**Homo sapiens SRI (Sorcin) (entries 1 to 288 of 1154)**

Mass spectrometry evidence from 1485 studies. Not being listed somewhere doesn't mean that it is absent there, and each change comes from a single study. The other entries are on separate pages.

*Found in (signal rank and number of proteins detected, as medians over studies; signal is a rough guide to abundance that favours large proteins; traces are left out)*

LGG275 astrocytoma cells; #72 of 5300 (1 study)
patient-derived glioblastoma cells; #75 of 4100 (1 study)
colon goblet cells; #110 of 6800 (1 study)
colorectal adenoma; #96 of 5200 (2 studies, 70 to 120)
ReN-derived astrocytes; #69 of 2300 (1 study)
cortical neurons; #69 of 2200 (1 study)
small airway; #79 of 2600 (1 study)
EBC-1 cells; #110 of 5000 (2 studies, 52 to 170)
lymphoma cell lines; #160 of 9100 (1 study)
cardiac endothelial cells; #160 of 8400 (1 study)
pelvis bone marrow; #140 of 5500 (1 study)
skull bone marrow; #130 of 4300 (1 study)
lung airway cells; #76 of 1500 (1 study)
high-grade glioma; #120 of 3500 (2 studies, 79 to 160)
lung endothelial cells; #190 of 8500 (1 study)
honeycomb cyst airway; #130 of 3500 (1 study)
liver endothelial cells; #200 of 8400 (1 study)
blood outgrowth endothelial cells; #200 of 8300 (1 study)
brain endothelial cells; #210 of 8500 (1 study)
perirhinal cortex; #160 of 4900 (1 study)
reticulocytes; #81 of 1200 (1 study)
jejunal mucosa; #190 of 6400 (1 study)
jejunal enterocytes; #190 of 6200 (1 study)
kidney endothelial cells; #220 of 8500 (1 study)
CA1 region of hippocampus; #190 of 5300 (1 study)
vertebra bone marrow; #200 of 5400 (1 study)
endometrial organoids; #93 of 1100 (1 study)
entorhinal cortex; #200 of 4800 (1 study)
differentiated neurons; #170 of 3200 (1 study)
IMR-90 cells; #260 of 7500 (1 study)
endothelial colony forming cells; #280 of 8300 (1 study)
cultured adipocytes; #240 of 6000 (1 study)
intestinal organoid monolayers (Homo sapiens with microbial community); #250 of 6300 (1 study)
jejunal enteroids; #260 of 6700 (1 study)
telencephalic organoids; #240 of 5900 (1 study)
pancreatic ductal adenocarcinoma xenograft (Homo sapiens with Mus musculus); #180 of 2800 (1 study)
brain; #240 of 4700 (5 studies, 140 to 1600)
iPSC-derived midbrain dopaminergic neurons; #290 of 6800 (2 studies, 170 to 410)
OPM-2 cells; #320 of 8100 (1 study)
mobilized peripheral blood CD34+ cells; #320 of 8300 (1 study)
HPAF-II cells; #190 of 2700 (3 studies, 99 to 200)
thrombus; #180 of 2300 (1 study)
medulloblastoma tumor; #340 of 8300 (1 study)
rectal cancer; #240 of 4000 (1 study)
medulla oblongata; #210 of 2900 (1 study)
OVSAHO cells; #280 of 5000 (1 study)
gingival fibroblasts (Homo sapiens with Human alphaherpesvirus 1); #290 of 5200 (1 study)
colon; #270 of 4300 (9 studies, middle half 200 to 420)
Purkinje cells; #240 of 3400 (1 study)
ABC-1 cells; #240 of 3300 (1 study)
NCI-H660 cells; #410 of 9500 (1 study)
medulloblastoma; #370 of 7700 (2 studies, 320 to 430)
vertebra; #330 of 5700 (1 study)
motor cortex; #240 of 3000 (1 study)
CaOV3 cells; #320 of 5000 (1 study)
transplanted colon organoids; #310 of 4700 (1 study)
SaOS-2 cells; #340 of 5400 (2 studies, 39 to 630)
nasal epithelium ALI culture; #300 of 4300 (1 study)
pelvis; #350 of 5400 (1 study)
glioblastoma; #280 of 3400 (8 studies, middle half 140 to 810)
iPSC-derived dopaminergic neurons; #450 of 8800 (1 study)
cerebral cortex; #350 of 5500 (5 studies, 190 to 690)
Mast97 cells; #450 of 8700 (1 study)
LP-1 cells; #430 of 8100 (1 study)
epithelium overlying fibroblastic foci; #250 of 2500 (1 study)
olfactory bulb; #270 of 3000 (2 studies, 220 to 330)
bone marrow reticulocytes; #210 of 1700 (1 study)
leukemic stem/progenitor cells; #440 of 7800 (1 study)
articular chondrocytes; #430 of 7200 (1 study)
thyroid gland; #320 of 4000 (3 studies, 240 to 600)
AsPC-1 cells; #320 of 4000 (3 studies, 190 to 560)
nasal epithelium ALI culture (Homo sapiens with Severe acute respiratory syndrome coronavirus 2); #330 of 4300 (1 study)
stem cell-derived islets; #360 of 4700 (1 study)
KCNR cells; #490 of 8700 (1 study)
CD8+ CAR-T cells; #420 of 6400 (1 study)
ovarian tumor; #460 of 7300 (3 studies, 320 to 780)
H441 cells; #470 of 7600 (3 studies, 330 to 1800)
occipital artery; #350 of 4200 (1 study)
double-positive cells; #420 of 5800 (1 study)
HPNE cells; #390 of 4900 (1 study)
colon mucosa; #340 of 3700 (4 studies, 160 to 520)
aortic valve; #340 of 3800 (1 study)
GAMG cells; #470 of 7000 (2 studies, 420 to 520)
RCC4 cells; #450 of 6300 (1 study)
ascending colon; #270 of 2300 (1 study)
occipital cortex; #350 of 3800 (1 study)
CD4+CCR6+ T cells; #400 of 5000 (1 study)
neural stem cells; #520 of 8400 (2 studies, 410 to 640)
LOUCY cells; #350 of 3600 (1 study)
LX-2 cells; #490 of 7300 (2 studies, 310 to 680)
Capan-2 cells; #280 of 2400 (3 studies, 150 to 310)
ileal surface epithelium; #190 of 1100 (1 study)
KG-1 cells; #460 of 6000 (1 study)
lung adenocarcinoma cells; #450 of 5600 (3 studies, 320 to 1100)
temporal lobe; #370 of 3800 (1 study)
maternal-fetal contact region; #210 of 1200 (1 study)
T cells; #330 of 3000 (5 studies, 280 to 680)
terminal ileum; #240 of 1500 (1 study)
meninges; #320 of 2800 (2 studies, 170 to 480)
interventricular septum; #460 of 5400 (1 study)
hippocampus; #400 of 4100 (4 studies, 180 to 600)
CD4+ CAR-T cells; #440 of 5100 (1 study)
MD55A3 cells; #550 of 7700 (1 study)
HUVEC; #490 of 6300 (6 studies, 160 to 1800)
colon organoids; #360 of 3300 (3 studies, 180 to 590)
HMEC-1 cells; #360 of 3300 (1 study)
NCI-H292 cells; #280 of 2000 (1 study)
H1299 cells; #540 of 7300 (3 studies, 260 to 880)
skull; #410 of 4200 (2 studies, 330 to 490)
parietal cortex; #380 of 3700 (1 study)
white matter; #280 of 2000 (6 studies, 170 to 650)
hippocampal graft (Homo sapiens with Mus musculus); #550 of 7600 (1 study)
subcutaneous adipose tissue; #350 of 3100 (4 studies, 300 to 450)
MAST109 cells; #600 of 8700 (1 study)
WM239A cells; #540 of 7200 (1 study)
proximal colon; #260 of 1600 (1 study)
epiretinal membrane; #220 of 1200 (1 study)
induced neurons; #510 of 5900 (5 studies, 130 to 690)
pancreatic tumor; #470 of 5100 (4 studies, 360 to 590)
dentate gyrus; #470 of 4900 (1 study)
frontal cortex; #400 of 3500 (6 studies, 210 to 680)
MOLT-16 cells; #390 of 3400 (1 study)
pluripotent stem cell-derived neurons; #430 of 4100 (1 study)
A1847 cells; #450 of 4400 (1 study)
CFPAC-1 cells; #310 of 2200 (2 studies, 300 to 320)
pancreatic neuroendocrine neoplasm; #560 of 7000 (1 study)
synovial fibroblasts; #430 of 4100 (2 studies, 400 to 460)
coronary artery endothelial cells; #420 of 3900 (4 studies, 130 to 1400)
oral squamous cell carcinoma tissue; #280 of 1700 (1 study)
liver metastasis; #580 of 7000 (1 study)
middle temporal gyrus; #390 of 3200 (1 study)
blood; #180 of 710 (3 studies, 73 to 190)
RS4;11 cells; #530 of 5800 (1 study)
SK-MEL-2 cells; #560 of 6600 (1 study)
BeWo b30 cells; #450 of 4000 (1 study)
dental pulp; #210 of 870 (1 study)
KURAMOCHI cells; #500 of 5100 (1 study)
red blood cells; #160 of 480 (8 studies, middle half 130 to 160)
EA.hy926 cells; #630 of 7900 (2 studies, 470 to 790)
HEL cells; #530 of 5500 (1 study)
sensorimotor cortex; #410 of 3200 (1 study)
OCI-Ly1 cells; #640 of 7900 (1 study)
neurons; #540 of 5800 (1 study)
pancreatic duct-like organoids; #520 of 5200 (2 studies, 320 to 710)
PC-3 cells; #580 of 6400 (9 studies, middle half 490 to 870)
trigeminal ganglion; #340 of 2300 (1 study)
SW1990 cells; #600 of 7000 (1 study)
chronic lymphocytic leukemia cells; #450 of 3800 (3 studies, 420 to 830)
iPSC-derived astrocytes (Homo sapiens with JC polyomavirus); #630 of 7600 (1 study)
ES-2 cells; #510 of 4800 (1 study)
skin-derived mast cells; #470 of 4100 (1 study)
ileum; #440 of 3500 (1 study)
infrarenal aorta; #360 of 2300 (1 study)
temporal artery; #480 of 4200 (1 study)
SK-N-SH cells (Homo sapiens with Severe acute respiratory syndrome coronavirus 2); #500 of 4600 (1 study)
air-liquid interface bronchial epithelial cultures (Homo sapiens with Rhinovirus C); #320 of 1900 (1 study)
substantia nigra; #430 of 3200 (4 studies, 130 to 590)
OV81.2 cells; #640 of 7200 (1 study)
ovary; #450 of 3600 (2 studies, 300 to 610)
mural thrombus; #320 of 1700 (1 study)
A-498 cells; #560 of 5300 (2 studies, 530 to 580)
dermis; #380 of 2500 (2 studies, 190 to 570)
HD-MB03 cells; #500 of 4300 (2 studies, 390 to 610)
aortic endothelial cells; #600 of 6100 (2 studies, 170 to 1000)
MFM223 and MDA-MB-231 cells; #640 of 6900 (1 study)
carotid artery; #360 of 2200 (1 study)
colorectal tumor; #490 of 4000 (5 studies, 260 to 850)
cartilage chondrocytes; #430 of 3100 (1 study)
BT-474 cells; #600 of 6100 (3 studies, 600 to 2200)
KARPAS-45 cells; #450 of 3400 (1 study)
Caki-2 cells; #350 of 2100 (2 studies, 320 to 390)
UT-7 cells; #600 of 5900 (1 study)
exocrine pancreas; #600 of 5800 (2 studies, 450 to 740)
neuroepithelial stem cells; #450 of 3200 (1 study)
PANC-1 and stellate cell co-culture; #370 of 2200 (1 study)
SET-2 cells; #610 of 5900 (1 study)
CD34+ hematopoietic stem/progenitor cells; #660 of 7000 (1 study)
distal colon; #320 of 1600 (1 study)
prefrontal cortex; #320 of 1600 (3 studies, 210 to 1100)
SD-1 cells; #600 of 5700 (1 study)
LS180 cells; #840 of 11000 (1 study)
NCI-H23 cells; #600 of 5400 (2 studies, 520 to 670)
ALL-SIL cells; #460 of 3300 (1 study)
SK-N-BE(2)-C cells; #560 of 4700 (1 study)
induced regulatory T cells; #480 of 3500 (1 study)
umbilical vein endothelial cells; #520 of 4100 (6 studies, 340 to 700)
amygdala; #340 of 1700 (1 study)
ACH-3P cells; #420 of 2600 (1 study)
DKFZ-BT40 cells; #620 of 5600 (1 study)
iPSC-derived neural stem cells; #320 of 1500 (1 study)
cerebral organoids; #620 of 5700 (8 studies, middle half 520 to 900)
cerebellum; #500 of 3700 (5 studies, 370 to 700)
epidermis of skin equivalent; #500 of 3700 (1 study)
glomeruli; #510 of 3800 (2 studies, 290 to 730)
myocardium; #440 of 2800 (1 study)
activated CD4+ T cells; #490 of 3400 (1 study)
stool microbiome (microbial community with Homo sapiens); #220 of 720 (1 study)
cholangiocytes; #720 of 7500 (1 study)
PL45 cells; #420 of 2500 (1 study)
adrenal gland; #670 of 6300 (3 studies, 490 to 2400)
colorectal cancer organoids; #570 of 4600 (4 studies, 450 to 1400)
colon submucosa/wall; #460 of 3000 (1 study)
brainstem; #540 of 4000 (1 study)
HEK293 Flp-In cells; #780 of 8400 (1 study)
RERF-LC-KJ cells; #480 of 3300 (1 study)
DU145 cells; #670 of 6200 (2 studies, 410 to 930)
breast tumor; #480 of 3200 (9 studies, middle half 340 to 640)
brain microvascular endothelial cells; #590 of 4900 (5 studies, 500 to 990)
SW48 cells; #490 of 3400 (1 study)
H292 cells; #350 of 1700 (1 study)
frontal lobe; #460 of 3000 (1 study)
metastatic tumor; #390 of 2100 (1 study)
1321N1 cells; #890 of 11000 (1 study)
JHOC-5 cells; #710 of 6900 (2 studies, 620 to 810)
kidney tubules; #610 of 5000 (1 study)
naive B cells; #500 of 3300 (2 studies, 320 to 680)
SK-MEL-28 cells; #730 of 7000 (2 studies, 670 to 780)
pancreatic islets; #590 of 4700 (3 studies, 340 to 650)
adipose tissue mast cells; #480 of 3000 (1 study)
infected red blood cells (Plasmodium falciparum with Homo sapiens); #380 of 1900 (1 study)
neural stem cell spheroids; #450 of 2600 (1 study)
gastric tumor tissue; #340 of 1500 (1 study)
memory T cells; #650 of 5500 (1 study)
HCT-15 cells; #680 of 5900 (2 studies, 90 to 1300)
SH-SY5Y cells; #740 of 7100 (16 studies, middle half 390 to 880)
HL-60 cells; #650 of 5300 (5 studies, 510 to 1600)
prostate; #450 of 2500 (3 studies, 390 to 770)
OCI-AML2 cells; #650 of 5200 (2 studies, 330 to 970)
OE33 cells; #600 of 4600 (2 studies, 500 to 710)
dermal microvascular endothelial cells; #730 of 6700 (2 studies, 280 to 1200)
peripheral blood leukocytes; #580 of 4100 (1 study)
lentoid bodies; #850 of 8700 (1 study)
Panc-1 cells; #680 of 5600 (8 studies, middle half 460 to 930)
lung; #500 of 3100 (11 studies, middle half 460 to 640)
skin mast cells; #490 of 2900 (1 study)
RD cells; #800 of 7700 (2 studies, 560 to 1000)
craniopharyngioma; #550 of 3600 (1 study)
HPB-ALL cells; #520 of 3200 (1 study)
head and neck squamous cell carcinoma tumor; #880 of 9200 (1 study)
pancreatic tumor epithelium; #520 of 3200 (1 study)
MelJuSo cells; #660 of 5000 (2 studies, 540 to 770)
gastric tumor tissue immune cells; #380 of 1600 (1 study)
OVCAR-8 cells; #720 of 6000 (3 studies, 510 to 3100)
urinary bladder; #630 of 4600 (1 study)
visceral adipose tissue; #440 of 2300 (3 studies, 410 to 720)
VCaP cells; #740 of 6300 (2 studies, 470 to 1000)
testicular peritubular cells; #470 of 2600 (2 studies, 440 to 510)
differentiated SH-SY5Y cells; #340 of 1300 (1 study)
neural retina; #270 of 810 (1 study)
OV231 cells; #800 of 7200 (1 study)
mature monocyte-derived dendritic cells (Homo sapiens with human herpesvirus 2); #590 of 3800 (1 study)
IGROV1 cells; #680 of 5200 (1 study)
NT2 cells; #740 of 6100 (2 studies, 340 to 1100)
Merkel cell carcinoma xenograft tumor (Homo sapiens with Mus musculus); #980 of 11000 (1 study)
alveoli; #360 of 1400 (1 study)
monocyte-derived mature dendritic cells; #600 of 3900 (1 study)
NCI-H2030 cells; #720 of 5600 (2 studies, 610 to 830)
intrahepatic cholangiocarcinoma cell lines; #500 of 2700 (1 study)
olfactory mucosa; #560 of 3300 (1 study)
bronchoalveolar lavage fluid; #420 of 1900 (4 studies, 320 to 910)
iPSC-derived neural stem cells (Homo sapiens with Dengue virus); #370 of 1500 (1 study)
MEL202 R625G-DEG cells; #860 of 7900 (1 study)
Ramos cells; #650 of 4500 (5 studies, 420 to 1200)
SK-HEP-1 cells; #590 of 3600 (1 study)
OE19 cells; #560 of 3200 (1 study)
glioblastoma tumor; #550 of 3100 (1 study)
breast; #640 of 4200 (4 studies, 390 to 1200)
HEK293A cells; #650 of 4400 (1 study)
teratoma; #570 of 3400 (1 study)
brainstem organoids; #540 of 3000 (1 study)
mitral valve; #430 of 1900 (2 studies, 420 to 440)
placental villi (Homo sapiens with Zika virus); #560 of 3200 (1 study)
SUP-T1 cells; #520 of 2700 (2 studies, 500 to 530)
monocyte-derived mature dendritic cells (Homo sapiens with Human alphaherpesvirus 2); #620 of 3900 (1 study)
pancreatic cancer cell lines; #590 of 3500 (1 study)
H1975 cells; #550 of 3000 (1 study)
Jurkat cells; #790 of 6200 (17 studies, middle half 640 to 1100)
platelets; #560 of 3100 (7 studies, 330 to 1300)
duodenum; #390 of 1500 (1 study)
mature monocyte-derived dendritic cells; #620 of 3800 (1 study)
iPSC-derived myoblasts; #760 of 5700 (1 study)
SeAx cells; #590 of 3500 (1 study)
peripheral blood mononuclear cells; #780 of 5900 (5 studies, 370 to 2300)
endometrium; #640 of 4000 (1 study)
choroid plexus organoids; #810 of 6300 (1 study)
anterior lens capsule; #750 of 5500 (1 study)
cervical squamous cell carcinoma cells; #810 of 6300 (1 study)
naive T cells; #750 of 5400 (1 study)